# Gallus gallus NP_001006150.1, ras GTPase-activating protein-binding protein 1

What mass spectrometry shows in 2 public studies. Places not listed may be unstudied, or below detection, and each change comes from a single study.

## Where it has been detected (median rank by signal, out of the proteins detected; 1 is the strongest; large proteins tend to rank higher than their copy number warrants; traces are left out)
DF-1 cells: rank 160 of 2800 (1 study)
DF-1 cells (Gallus gallus with Infectious bursal disease virus): rank 170 of 2900 (1 study)
egg tooth: rank 820 of 1400 (1 study)
upper beak epithelium: rank 890 of 1500 (1 study)